Cryz – Quinone oxidoreductase in Rattus norvegicus [Q6AYT0]

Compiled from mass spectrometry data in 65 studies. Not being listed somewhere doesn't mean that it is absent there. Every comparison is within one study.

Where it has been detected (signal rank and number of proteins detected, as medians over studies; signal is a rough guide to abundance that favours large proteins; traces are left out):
kidney tubules [rank 84 of 5900 (1 study)]
kidney [rank 70 of 4000 (6 studies, 57 to 160)]
glomerulus [rank 200 of 6200 (1 study)]
urine [rank 200 of 1900 (1 study)]
liver [rank 810 of 3300 (12 studies, middle half 770 to 900)]
right ventricle [rank 1000 of 5300 (1 study)]
neurointermediate lobe of pituitary [rank 1200 of 7400 (2 studies, 950 to 1500)]
right atrium [rank 1200 of 5700 (1 study)]
left ventricle [rank 1200 of 5400 (1 study)]
left atrium [rank 1300 of 5600 (1 study)]
cerebellar white matter [rank 1200 of 4900 (1 study)]
cerebellum molecular layer [rank 1300 of 5100 (1 study)]
primary hepatocytes [rank 900 of 2200 (1 study)]
heart [rank 1300 of 4000 (11 studies, middle half 900 to 1800)]
testis [rank 1200 of 3000 (4 studies, 790 to 1500)]
skeletal muscle [rank 890 of 1700 (1 study)]
cochlea [rank 980 of 2000 (1 study)]
submandibular gland [rank 1700 of 4700 (1 study)]
heart ventricle [rank 1100 of 2100 (1 study)]
heart left ventricle [rank 1500 of 3300 (3 studies, 1100 to 2200)]
ovary [rank 1300 of 2400 (1 study)]
spermatocytes [rank 1800 of 4300 (1 study)]
spinal cord [rank 2000 of 5500 (4 studies, 1900 to 3400)]
spermatids [rank 2000 of 4200 (1 study)]
cardiomyocytes [rank 2000 of 4200 (2 studies, 1600 to 2400)]
Sertoli cells [rank 2100 of 4400 (1 study)]
brain [rank 1700 of 2800 (3 studies, 1400 to 2800)]
INS-1E cells [rank 3200 of 10000 (1 study)]
INS-1 832/13 cells [rank 1800 of 3200 (1 study)]
lateral septum [rank 2100 of 3800 (1 study)]
heart primordium [rank 3000 of 7200 (1 study)]
atrial cardiomyocytes [rank 2400 of 4400 (1 study)]
PC12 cells [rank 2300 of 3900 (1 study)]
lung [rank 3300 of 7600 (2 studies, 2200 to 4400)]
frontal cortex [rank 2900 of 5800 (2 studies, 2800 to 3000)]
trigeminal ganglion [rank 2700 of 4800 (1 study)]
primitive heart tube [rank 3300 of 7100 (1 study)]
INS-1 cells [rank 2800 of 5000 (1 study)]
hippocampus [rank 2800 of 4600 (4 studies, 2100 to 3200)]
medial amygdala [rank 2800 of 4500 (1 study)]
nucleus accumbens [rank 3300 of 5900 (2 studies, 2200 to 4500)]
NR8383 cells [rank 3800 of 6000 (1 study)]

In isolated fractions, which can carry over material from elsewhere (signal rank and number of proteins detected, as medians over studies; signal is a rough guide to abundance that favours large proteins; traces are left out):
juxtamedullary renal cortex, depleted of abundant proteins [rank 9 of 1500 (1 study)]
outer renal cortex, depleted of abundant proteins [rank 16 of 1500 (1 study)]
kidney, mitochondria [rank 200 of 810 (1 study)]
INS-1E cells, cytoplasm [rank 1700 of 6800 (1 study)]

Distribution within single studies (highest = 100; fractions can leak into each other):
kidney 100, liver 8, testis 3, skeletal muscle 3, down to spleen 1
kidney 100, testis 4, lung 1, skeletal muscle 1
kidney 100, liver 13, testis 8, brain 6
fractions of INS-1E cells: cytoplasm 100, whole 39, membranes 12

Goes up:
membrane-enriched fraction of rat L6 myoblast cell line differentiated into myotubes | 3 days of differentiation vs undifferentiated myoblasts | 1.4x (n=3)
membrane-enriched fraction of rat L6 myoblast cell line differentiated into myotubes | 7-day myotubes vs undifferentiated myoblasts | 2x (n=3)

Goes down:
angiotumoroids of primary rat breast tumor cells co-cultured with adipose-derived microvascular fragments in low-attachment culture vs spheroids of primary rat breast tumor cells grown in low-attachment culture | angiotumoroid (tumor cells plus microvascular fragments) vs tumor cell spheroid | 1.6x (n=4)
rat PC12 cells (total cell lysate) | ATG5 knockout vs wild type | 1.8x (n=3)

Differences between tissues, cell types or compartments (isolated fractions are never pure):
Rattus norvegicus | brain vs liver | 2.1x lower (n=3)
Rattus norvegicus INS-1E cells | cytoplasm vs total lysate | 1.9x higher (n=3)
Rattus norvegicus INS-1E cells | membrane fraction vs total lysate | 4.1x lower (n=3)
Rattus norvegicus INS-1E cells | nucleus vs total lysate | quantified only in total (n=3)
Rattus norvegicus | kidney vs lung | 110x higher (n=8, technical repeats)
Rattus norvegicus | kidney vs liver | 6.3x higher (n=3)
Rattus norvegicus | tubules vs glomeruli, after ex vivo perifusion | 3.4x higher (n=3)
Rattus norvegicus | liver vs brain | 6.2x higher (n=8, technical repeats)
Rattus norvegicus | lung vs kidney | 79x lower (n=4)
Rattus norvegicus | skeletal muscle vs liver, both fresh frozen | 6.4x lower (n=4)
Rattus norvegicus | leg muscle vs kidney | 120x lower (n=4)
Rattus norvegicus | testis vs kidney | 27x lower (n=4)